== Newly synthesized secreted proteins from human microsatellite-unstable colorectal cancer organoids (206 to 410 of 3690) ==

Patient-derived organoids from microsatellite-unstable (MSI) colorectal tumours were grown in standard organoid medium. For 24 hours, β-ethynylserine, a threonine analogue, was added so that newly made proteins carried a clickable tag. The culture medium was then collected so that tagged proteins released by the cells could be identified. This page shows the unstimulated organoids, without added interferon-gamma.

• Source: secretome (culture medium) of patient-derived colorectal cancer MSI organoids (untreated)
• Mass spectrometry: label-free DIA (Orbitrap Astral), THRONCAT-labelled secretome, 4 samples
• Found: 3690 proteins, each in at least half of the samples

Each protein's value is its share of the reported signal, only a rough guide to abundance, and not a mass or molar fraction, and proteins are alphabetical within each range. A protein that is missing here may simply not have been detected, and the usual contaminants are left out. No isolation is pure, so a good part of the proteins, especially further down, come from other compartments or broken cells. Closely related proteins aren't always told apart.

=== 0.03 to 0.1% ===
gene	name
ADAM9	Disintegrin and metalloproteinase domain-containing protein 9
AFM	Afamin
AHCY	Adenosylhomocysteinase
B4GALT1	Beta-1,4-galactosyltransferase 1
BSG	Basigin
CAT	Catalase
CD44	CD44 antigen
CFB	Complement factor B
CLSTN3	Calsyntenin-3
COL6A1	Collagen alpha-1(VI) chain
CTSV	Cathepsin L2
CXCL16	C-X-C motif chemokine 16
DNASE2	Deoxyribonuclease-2-alpha
EPHB2	Ephrin type-B receptor 2
EPHB3	Ephrin type-B receptor 3
EPHB4	Ephrin type-B receptor 4
FUCA1	Tissue alpha-L-fucosidase
GGCT	Gamma-glutamylcyclotransferase
HAL	Histidine ammonia-lyase
HNRNPA1	Heterogeneous nuclear ribonucleoprotein A1
HNRNPK	Heterogeneous nuclear ribonucleoprotein K
HSP90B1	Endoplasmin
HSPA13	Heat shock 70 kDa protein 13
HSPE1	10 kDa heat shock protein, mitochondrial
ICOSLG	ICOS ligand
IDUA	Alpha-L-iduronidase
IGSF3	Immunoglobulin superfamily member 3
IGSF8	Immunoglobulin superfamily member 8
KRT19	Keratin, type I cytoskeletal 19
LGALS3	Galectin-3
MESD	LRP chaperone MESD
METRNL	Meteorin-like protein
MUCL1	Mucin-like protein 1
NCCRP1	F-box only protein 50
NCL	Nucleolin
PCBP1	Poly(rC)-binding protein 1
PEBP1	Phosphatidylethanolamine-binding protein 1
PROCR	Endothelial protein C receptor
PSMA5	Proteasome subunit alpha type-5
PTPRF	Receptor-type tyrosine-protein phosphatase F
PTPRG	Receptor-type tyrosine-protein phosphatase gamma
SERPINI1	Neuroserpin
SNRPD1	Small nuclear ribonucleoprotein Sm D1
SPON1	Spondin-1
TUBA4A/TUBA1C/TUBA8/…	Tubulin alpha-4A chain
VWA2	von Willebrand factor A domain-containing protein 2
YWHAE	14-3-3 protein epsilon

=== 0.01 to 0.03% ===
symbol	description
A1BG	Alpha-1B-glycoprotein
ACTN4	Alpha-actinin-4
ADGRG1	Adhesion G-protein coupled receptor G1
ALDH1A1	Aldehyde dehydrogenase 1A1
ALYREF	THO complex subunit 4
ANP32B	Acidic leucine-rich nuclear phosphoprotein 32 family member B
AOC1	Diamine oxidase [copper-containing]
AP1B1	AP-1 complex subunit beta-1
API5	Apoptosis inhibitor 5
ARHGDIA	Rho GDP-dissociation inhibitor 1
ASAH1	Acid ceramidase
ATP1B3	Sodium/potassium-transporting ATPase subunit beta-3
B4GALT4	Beta-1,4-galactosyltransferase 4
BMP1	Bone morphogenetic protein 1
BMP4	Bone morphogenetic protein 4
C11orf54	Ester hydrolase C11orf54
CA2	Carbonic anhydrase 2
CALM1/CALM2/CALM3	Calmodulin-1
CCN1	CCN family member 1
CCN3	CCN family member 3
CCT2	T-complex protein 1 subunit beta
CD109	CD109 antigen
CD46	Membrane cofactor protein
CD55	Complement decay-accelerating factor
CGREF1	Cell growth regulator with EF hand domain protein 1
CLIC1	Chloride intracellular channel protein 1
COL1A1	Collagen alpha-1(I) chain
CPA4	Carboxypeptidase A4
CSTB	Cystatin-B
CTSA	Lysosomal protective protein
CUTA	Protein CutA
DIABLO	Diablo IAP-binding mitochondrial protein
EEF1B2	Elongation factor 1-beta
EEF1D	Elongation factor 1-delta
EEF1G	Elongation factor 1-gamma
EFCC1	EF-hand and coiled-coil domain-containing protein 1
EIF5A/EIF5A2	Eukaryotic translation initiation factor 5A-1
EREG	Proepiregulin
EZR	Ezrin
FKBP1A	Peptidyl-prolyl cis-trans isomerase FKBP1A
FSCN1	Fascin
FUT3/FUT6/FUT5	3-galactosyl-N-acetylglucosaminide 4-alpha-L-fucosyltransferase FUT3
GALNT1	Polypeptide N-acetylgalactosaminyltransferase 1
GCNT1	Beta-1,3-galactosyl-O-glycosyl-glycoprotein beta-1,6-N-acetylglucosaminyltransferase
GDI2	Rab GDP dissociation inhibitor beta
GLO1	Lactoylglutathione lyase
GOLM1	Golgi membrane protein 1
GPI	Glucose-6-phosphate isomerase
H1-5	Histone H1.5
H3C1/H3-4/H3C15/…	Histone H3.1
HEXA	Beta-hexosaminidase subunit alpha
HSP90AB4P	Putative heat shock protein HSP 90-beta 4
HSPA6/HSPA1A/HSPA1B/…	Heat shock 70 kDa protein 6
HSPG2	Basement membrane-specific heparan sulfate proteoglycan core protein
HYOU1	Hypoxia up-regulated protein 1
IFI30	Gamma-interferon-inducible lysosomal thiol reductase
IL1R2	Interleukin-1 receptor type 2
IL1RAP	Interleukin-1 receptor accessory protein
JCHAIN	Immunoglobulin J chain
KRT18	Keratin, type I cytoskeletal 18
LAMC2	Laminin subunit gamma-2
LIF	Leukemia inhibitory factor
LRP8	Low-density lipoprotein receptor-related protein 8
LTBP1	Latent-transforming growth factor beta-binding protein 1
LTBP4	Latent-transforming growth factor beta-binding protein 4
MAN1A1	Mannosyl-oligosaccharide 1,2-alpha-mannosidase IA
MATN2	Matrilin-2
MDH1	Malate dehydrogenase, cytoplasmic
MDH2	Malate dehydrogenase, mitochondrial
MDK	Midkine
MELTF	Melanotransferrin
MFGE8	Lactadherin
MGAT5	Alpha-1,6-mannosylglycoprotein 6-beta-N-acetylglucosaminyltransferase A
MIA	Melanoma-derived growth regulatory protein
MIX23	Protein MIX23
MMP15	Matrix metalloproteinase-15
MOB1B/MOB1A	MOB kinase activator 1B
MPZL1	Myelin protein zero-like protein 1
MSLN	Mesothelin
MUC2	Mucin-2
MYDGF	Myeloid-derived growth factor
NEU1	Sialidase-1
NME1	Nucleoside diphosphate kinase A
NME2/NME2P1	Nucleoside diphosphate kinase B
NOMO2/NOMO1/NOMO3	BOS complex subunit NOMO2
NPM1	Nucleophosmin
NPNT	Nephronectin
NRP1	Neuropilin-1
NUCB2	Nucleobindin-2
PARK7	Parkinson disease protein 7
PCNA	Proliferating cell nuclear antigen
PDIA4	Protein disulfide-isomerase A4
PDIA6	Protein disulfide-isomerase A6
PGD	6-phosphogluconate dehydrogenase, decarboxylating
PGRMC1	Membrane-associated progesterone receptor component 1
PI3	Elafin
POF1B	Protein POF1B
PPA1	Inorganic pyrophosphatase
PPT1	Palmitoyl-protein thioesterase 1
PRAP1	Proline-rich acidic protein 1
PRKCSH	Glucosidase 2 subunit beta
PRSS8	Prostasin
PSMA1	Proteasome subunit alpha type-1
PSMA6	Proteasome subunit alpha type-6
PSMA7	Proteasome subunit alpha type-7
PSMB1	Proteasome subunit beta type-1
PSMB6	Proteasome subunit beta type-6
PTPRK	Receptor-type tyrosine-protein phosphatase kappa
RAN	GTP-binding nuclear protein Ran
RCN1	Reticulocalbin-1
RPLP2	Large ribosomal subunit protein P2
RPS28	Small ribosomal subunit protein eS28
RPSA/RPSA2	Small ribosomal subunit protein uS2
S100A11	Protein S100-A11
S100A14	Protein S100-A14
S100A16	Protein S100-A16
S100P	Protein S100-P
SCGB1D2	Secretoglobin family 1D member 2
SDC4	Syndecan-4
SEMA3A	Semaphorin-3A
SEMA3C	Semaphorin-3C
SERPINA3	Alpha-1-antichymotrypsin
SERPINA4	Kallistatin
SERPINB1	Leukocyte elastase inhibitor
SERPINB6	Serpin B6
SET/SETSIP	Protein SET
SFPQ	Splicing factor, proline- and glutamine-rich
SHISA5	Protein shisa-5
SIAE	Sialate O-acetylesterase
SLC39A10	Zinc transporter ZIP10
SLIT1	Slit homolog 1 protein
SRSF2/SRSF8	Serine/arginine-rich splicing factor 2
ST6GAL1	Beta-galactoside alpha-2,6-sialyltransferase 1
STIP1	Stress-induced-phosphoprotein 1
SULF2	Extracellular sulfatase Sulf-2
TAGLN2	Transgelin-2
TFRC	Transferrin receptor protein 1
TIMP4	Metalloproteinase inhibitor 4
TINAGL1	Tubulointerstitial nephritis antigen-like
TKT	Transketolase
TMED4	Transmembrane emp24 domain-containing protein 4
TMEM132A	Transmembrane protein 132A
TNFRSF11A	Tumor necrosis factor receptor superfamily member 11A
TNFRSF21	Tumor necrosis factor receptor superfamily member 21
TPM3	Tropomyosin alpha-3 chain
TPP1	Tripeptidyl-peptidase 1
TUBB/TUBB4B/TUBB2A/…	Tubulin beta chain
TUBB4B	Tubulin beta-4B chain
TXNRD1	Thioredoxin reductase 1, cytoplasmic
UBA1	Ubiquitin-like modifier-activating enzyme 1
UBE2V1/UBE2V2	Ubiquitin-conjugating enzyme E2 variant 1
VCL	Vinculin
VEGFA	Vascular endothelial growth factor A, long form
VIM	Vimentin
WSCD1	Sialate:O-sulfotransferase 1
YBX1	Y-box-binding protein 1
YWHAG	14-3-3 protein gamma
ZPR1	Zinc finger protein ZPR1